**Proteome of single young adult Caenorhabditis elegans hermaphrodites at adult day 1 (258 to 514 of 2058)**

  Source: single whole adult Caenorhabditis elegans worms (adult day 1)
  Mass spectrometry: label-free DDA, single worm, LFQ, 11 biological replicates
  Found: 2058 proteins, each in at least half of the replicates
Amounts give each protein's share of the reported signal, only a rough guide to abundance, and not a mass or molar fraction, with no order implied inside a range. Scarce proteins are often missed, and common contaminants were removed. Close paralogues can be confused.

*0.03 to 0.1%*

| Symbol | Protein |
| --- | --- |
| aars-2 | Alanine--tRNA ligase, cytoplasmic |
| acaa-2 | ACetyl-CoA Acyltransferase 2 homolog |
| acbp-3 | Acyl-CoA-binding protein homolog 3 |
| acer-1 | Acetyl-CoA deacylase |
| acly-2 | ATP-citrate synthase |
| aco-1 | Cytoplasmic aconitate hydratase |
| adss-1 | Adenylosuccinate synthetase |
| aldo-1 | Fructose-bisphosphate aldolase 1 |
| alh-1 | Aldedh domain-containing protein |
| alh-12 | Aldedh domain-containing protein |
| alh-13 | Probable delta-1-pyrroline-5-carboxylate synthase |
| alh-9 | Putative aldehyde dehydrogenase family 7 member A1 homolog |
| alx-1 | Apoptosis-linked gene 2-interacting protein X 1 |
| anc-1 | Nuclear anchorage protein 1 |
| apb-1 | AP complex subunit beta |
| ard-1 | Alcohol/Ribitol Dehydrogenase family |
| asb-1 | ATP synthase F(0) complex subunit B1, mitochondrial |
| asp-4 | Aspartic protease 4 |
| asp-6 | Aspartic protease 6 |
| B0395.3 | Carn_acyltransf domain-containing protein |
| C07D8.6 | Aldo_ket_red domain-containing protein |
| C14C10.5 | Proteasome activator complex subunit 4 |
| C15H9.9 | Protein sleepless |
| C23G10.2 | RutC family protein C23G10.2 |
| C30G12.2 | DeHydrogenases, Short chain |
| C31C9.2 | D-3-phosphoglycerate dehydrogenase |
| C32F10.8 | Alanine transaminase |
| C35B1.5 | Thioredoxin domain-containing protein |
| cand-1 | Cullin-associated NEDD8-dissociated protein 1 |
| car-1 | Protein LSM14 homolog car-1 |
| cbl-1 | Gamma-cystathionase |
| cct-1 | T-complex protein 1 subunit alpha |
| cct-2 | T-complex protein 1 subunit beta |
| cct-3 | T-complex protein 1 subunit gamma |
| cct-4 | T-complex protein 1 subunit delta |
| cct-5 | T-complex protein 1 subunit epsilon |
| cct-6 | T-complex protein 1 subunit zeta |
| cct-7 | T-complex protein 1 subunit eta |
| cct-8 | T-complex protein 1 subunit theta |
| cdc-48.1 | Transitional endoplasmic reticulum ATPase homolog 1 |
| CELE_D1054.10 | DUF1525 domain-containing protein |
| CELE_F23C8.5 | Electron transfer flavoprotein subunit beta |
| CELE_F36A2.7 | Cytochrome c oxidase subunit 4 |
| CELE_F42A10.5 | Protein CDV3 homolog |
| CELE_F45H10.2 | Complex III subunit 8 |
| CELE_F55H12.4 | DB domain-containing protein |
| CELE_K08D12.3 | CCHC-type domain-containing protein |
| CELE_R04F11.2 | ATP synthase subunit e, mitochondrial |
| CELE_R06C1.4 | RRM domain-containing protein |
| CELE_T02G5.7 | Acetyl-CoA C-acetyltransferase |
| CELE_T02H6.11 | Complex III subunit VII |
| CELE_T13F3.6 | DUF19 domain-containing protein |
| CELE_T27E9.2 | Cytochrome b-c1 complex subunit 6 |
| CELE_Y47G6A.15 | DUF148 domain-containing protein |
| CELE_Y49E10.4 | Protein disulfide-isomerase |
| CELE_Y51H7C.13 | CC domain-containing protein |
| CELE_Y71F9AL.9 | CUE domain-containing protein |
| CELE_Y73E7A.1 | Coiled-coil domain-containing protein |
| CELE_ZK6.11 | CUB_2 domain-containing protein |
| cey-1 | CSD domain-containing protein |
| cey-4 | CSD domain-containing protein |
| chc-1 | Probable clathrin heavy chain 1 |
| cif-1 | COP9/Signalosome and eIF3 complex-shared subunit 1 |
| clik-2 | Calponin-like protein clik-2 |
| clu-1 | Clustered mitochondria protein homolog |
| cmd-1 | Calmodulin |
| col-159 | Col_cuticle_N domain-containing protein |
| cox-4 | Cytochrome c oxidase subunit 4 |
| cox-5A | Cytochrome c oxidase subunit 5A, mitochondrial |
| cox-5b | Cytochrome OXidase assembly protein |
| cox-6c | COX6C domain-containing protein |
| cpi-2 | Cystatin cpi-2 |
| cpl-1 | Cathepsin L-like |
| cpz-1 | Cathepsin Z-1 |
| cri-3 | Conserved regulator of innate immunity protein 3 |
| cth-2 | Putative cystathionine gamma-lyase 2 |
| ctsa-1.1 | Serine carboxypeptidase ctsa-1.1 |
| cyn-1 | Peptidyl-prolyl cis-trans isomerase 1 |
| cyn-3 | Peptidyl-prolyl cis-trans isomerase 3 |
| daf-41 | Co-chaperone protein daf-41 |
| dars-1 | Aspartate--tRNA ligase, cytoplasmic |
| ddp-1 | Mitochondrial import inner membrane translocase subunit Tim8 |
| dhs-25 | DeHydrogenases, Short chain |
| dkc-1 | Putative H/ACA ribonucleoprotein complex subunit 4 |
| dlat-1 | Dihydrolipoyllysine-residue acetyltransferase component of pyruvate dehydrogenase complex, mitochondrial |
| dld-1 | Dihydrolipoyl dehydrogenase, mitochondrial |
| dlst-1 | Dihydrolipoyllysine-residue succinyltransferase component of 2-oxoglutarate dehydrogenase complex, mitochondrial |
| dnpp-1 | Aspartyl aminopeptidase |
| dpy-11 | Thioredoxin domain-containing protein |
| dss-1 | Probable 26S proteasome complex subunit dss-1 |
| ears-1 | Glutamate--tRNA ligase |
| ech-1.2 | Enoyl-CoA Hydratase |
| eif-2gamma | Protein-synthesizing GTPase |
| eif-3.H | Eukaryotic translation initiation factor 3 subunit H |
| eif-3.L | Eukaryotic translation initiation factor 3 subunit L |
| eif-6 | Eukaryotic translation initiation factor 6 |
| elo-1 | Long chain fatty acid elongase 1 |
| enpl-1 | Endoplasmin homolog |
| erfa-1 | Eukaryotic peptide chain release factor subunit 1 |
| erm-1 | Moesin/ezrin/radixin homolog 1 |
| exc-15 | Aldo_ket_red domain-containing protein |
| F09E5.3 | Putative deoxyribose-phosphate aldolase |
| F37C4.5 | Protein F37C4.5 |
| F53E2.2 | Actin-depolymerizing factor 1, isoforms a/b |
| fah-1 | Fumarylacetoacetase |
| fat-2 | Delta(12) fatty acid desaturase fat-2 |
| fbxa-72 | FTH domain-containing protein |
| fln-1 | FiLamiN (Actin binding protein) homolog |
| fum-1 | Probable fumarate hydratase, mitochondrial |
| garr-1 | Probable H/ACA ribonucleoprotein complex subunit 1-like protein |
| gcn-1 | TOG domain-containing protein |
| gdi-1 | Rab GDP dissociation inhibitor |
| gfi-1 | GEI-4 (Four) Interacting protein |
| gln-3 | Glutamine synthetase |
| glp-4 | Valine--tRNA ligase |
| gmpr-1 | GMP reductase |
| got-1.2 | Aspartate aminotransferase, cytoplasmic |
| got-2.2 | Aspartate aminotransferase |
| gpd-1 | Glyceraldehyde-3-phosphate dehydrogenase 1 |
| gpdh-2 | Probable glycerol-3-phosphate dehydrogenase 2 |
| gpx-2 | Glutathione peroxidase 2 |
| grl-16 | Ground-like domain-containing protein |
| gst-1 | Glutathione S-transferase P |
| gst-36 | Probable glutathione S-transferase gst-36 |
| gta-1 | Probable 4-aminobutyrate aminotransferase, mitochondrial |
| gtbp-1 | Ras GTPase-activating protein-binding protein gtbp-1 |
| hach-1 | 3-hydroxyisobutyryl-CoA hydrolase, mitochondrial |
| hel-1 | Spliceosome RNA helicase DDX39B homolog |
| hphd-1 | Hydroxyacid-oxoacid transhydrogenase, mitochondrial |
| hprt-1 | Hypoxanthine phosphoribosyltransferase |
| hrpa-1 | Heterogeneous nuclear ribonucleoprotein A1 |
| hsp-110 | Heat shock protein 110 |
| hsp-12.2 | Heat shock protein Hsp-12.2 |
| iars-1 | Isoleucine--tRNA ligase, cytoplasmic |
| idha-1 | Probable isocitrate dehydrogenase [NAD] subunit alpha, mitochondrial |
| ifb-1 | Intermediate filament protein ifb-1 |
| ifc-2 | Intermediate filament protein ifc-2 |
| iff-1 | Eukaryotic translation initiation factor 5A-1 |
| imb-3 | Importin N-terminal domain-containing protein |
| ipgm-1 | 2,3-bisphosphoglycerate-independent phosphoglycerate mutase |
| isp-1 | Cytochrome b-c1 complex subunit Rieske, mitochondrial |
| ivd-1 | Butyryl-CoA dehydrogenase |
| kars-1 | Lysine--tRNA ligase |
| kat-1 | Acetyl-CoA acetyltransferase homolog, mitochondrial |
| kdp-1 | KASH (Klarsicht/ANC-1/Syne Homology) Domain Protein |
| ketn-1 | Kettin homolog |
| kin-2 | cAMP-dependent protein kinase regulatory subunit |
| laf-1 | ATP-dependent RNA helicase laf-1 |
| lap-2 | Putative aminopeptidase W07G4.4 |
| lbp-2 | Fatty acid-binding protein homolog 2 |
| ldh-1 | L-lactate dehydrogenase |
| lea-1 | Plant Late Embryo Abundant (LEA) related |
| lec-5 | Galectin |
| lec-9 | Galectin |
| let-2 | Collagen alpha-2(IV) chain |
| let-754 | Adenylate kinase |
| let-767 | Very-long-chain 3-oxooacyl-coA reductase let-767 |
| lmn-1 | Lamin-1 |
| lmp-1 | LAMP family protein lmp-1 |
| lys-1 | Lysozyme-like protein 1 |
| lys-4 | LYSozyme |
| mcm-6 | DNA replication licensing factor mcm-6 |
| mtch-1 | MiTochondrial Carrier Homolog |
| mthf-1 | Probable methylenetetrahydrofolate reductase (NADPH) |
| mua-6 | Intermediate filament protein ifa-2 |
| myo-2 | Myosin-2 |
| myo-3 | Myosin-3 |
| nars-1 | Asparagine--tRNA ligase, cytoplasmic |
| ndua-5 | Probable NADH dehydrogenase [ubiquinone] 1 alpha subcomplex subunit 5 |
| nduv-2 | Probable NADH dehydrogenase [ubiquinone] flavoprotein 2, mitochondrial |
| nex-1 | Annexin |
| nkb-1 | Sodium/potassium-transporting ATPase subunit beta-1 |
| nol-58 | Nop domain-containing protein |
| nola-3 | Putative H/ACA ribonucleoprotein complex subunit 3 |
| npp-12 | Nuclear Pore complex Protein |
| nsph-3.2 | Nematode Specific Peptide family |
| nsph-4.2 | Nematode Specific Peptide family |
| nucl-1 | Nucleolin homolog 1 |
| nuo-2 | NADH dehydrogenase [ubiquinone] iron-sulfur protein 3, mitochondrial |
| nuo-5 | NADH-ubiquinone oxidoreductase 75 kDa subunit, mitochondrial |
| oatr-1 | Probable ornithine aminotransferase, mitochondrial |
| ogdh-1 | 2-oxoglutarate dehydrogenase, mitochondrial |
| pab-2 | Polyadenylate-binding protein |
| pas-1 | Proteasome subunit alpha type-6 |
| pas-4 | Proteasome subunit alpha type-7 |
| pas-6 | Proteasome subunit alpha type-1 |
| pas-7 | Proteasome subunit alpha type-3 |
| pat-10 | Paralysed Arrest at Two-fold |
| pdha-1 | Probable pyruvate dehydrogenase E1 component subunit alpha, mitochondrial |
| pdhb-1 | Pyruvate dehydrogenase E1 component subunit beta, mitochondrial |
| pdi-6 | Protein disulfide-isomerase A6 homolog |
| perm-2 | PERMeable eggshell |
| perm-4 | PERMeable eggshell |
| pes-9 | M20_dimer domain-containing protein |
| pfn-2 | Profilin-2 |
| pfn-3 | Profilin-3 |
| pgk-1 | Probable phosphoglycerate kinase |
| pgl-1 | Guanyl-specific ribonuclease pgl-1 |
| plp-1 | Transcriptional activator plp-1 |
| plst-1 | PLaSTin (Actin bundling protein) homolog |
| pmt-1 | Phosphoethanolamine N-methyltransferase 1 |
| prdx-3 | Probable peroxiredoxin prdx-3 |
| prmt-1 | Protein arginine N-methyltransferase 1 |
| puf-12 | Pumilio domain-containing protein 12 |
| pygl-1 | Alpha-1,4 glucan phosphorylase |
| pyk-1 | Pyruvate kinase |
| pyp-1 | Inorganic pyrophosphatase 1 |
| qars-1 | Probable glutamine--tRNA ligase |
| R53.4 | Putative ATP synthase subunit f, mitochondrial |
| rab-1 | RAB family |
| rab-6.1 | Ras-related protein rab-6.1 |
| ran-1 | GTP-binding nuclear protein ran-1 |
| rmd-2 | TPR_REGION domain-containing protein |
| rpl-11.1 | Large ribosomal subunit protein uL5A |
| rpn-3 | 26S proteasome non-ATPase regulatory subunit 3 |
| rpt-6 | 26S proteasome regulatory subunit 8 |
| rsp-3 | Probable splicing factor, arginine/serine-rich 3 |
| sams-4 | Probable S-adenosylmethionine synthase 4 |
| sars-1 | Probable serine--tRNA ligase, cytoplasmic |
| sdhb-1 | Succinate dehydrogenase [ubiquinone] iron-sulfur subunit, mitochondrial |
| sec-61.a | Plug_translocon domain-containing protein |
| sec-61.G | Protein transport protein Sec61 subunit gamma |
| sftb-1 | SF3b1 domain-containing protein |
| sgt-1 | Small Glutamine-rich Tetratrico repeat protein |
| sod-1 | Superoxide dismutase [Cu-Zn] |
| sqd-1 | Homologous to Drosophila SQD (Squid) protein |
| srpa-72 | Signal recognition particle subunit SRP72 |
| ssp-9 | Sperm-specific class P protein 9/11 |
| sti-1 | Stress-induced-phosphoprotein 1 |
| suca-1 | Succinate--CoA ligase [ADP-forming] subunit beta, mitochondrial |
| sucl-1 | Succinate--CoA ligase [ADP/GDP-forming] subunit alpha, mitochondrial |
| sucl-2 | Succinate--CoA ligase |
| sup-46 | SUPpressor |
| tald-1 | Transaldolase |
| tba-1 | Tubulin alpha chain |
| tbb-1 | Tubulin beta chain |
| tfg-1 | Protein tfg-1 |
| tpi-1 | Triosephosphate isomerase |
| trap-2 | Translocon-associated protein subunit beta |
| ttll-12 | Tubulin--tyrosine ligase-like protein 12 |
| tufm-1 | Elongation factor Tu, mitochondrial |
| txdc-12.1 | Thioredoxin domain-containing protein |
| uba-1 | UBA_e1_C domain-containing protein |
| ucr-11 | Ubiquinol-Cytochrome c oxidoReductase complex |
| ucr-2.1 | Ubiquinol-Cytochrome c oxidoReductase complex |
| ule-3 | Uterine Lumin Expressed/locailized |
| unc-52 | Basement membrane proteoglycan |
| unc-60 | Actin-depolymerizing factor 2, isoform c |
| vha-11 | V-type proton ATPase subunit C |
| vha-14 | V-type proton ATPase subunit D |
| vha-15 | Probable V-type proton ATPase subunit H 2 |
| vha-16 | V-type proton ATPase subunit |
| vha-19 | V-type proton ATPase subunit S1 |
| vwa-8 | VWFA domain-containing protein |
| xdh-1 | Xanthine dehydrogenase |
| Y48A6B.3 | Putative H/ACA ribonucleoprotein complex subunit 2-like protein |
| ZC434.8 | Probable arginine kinase ZC434.8 |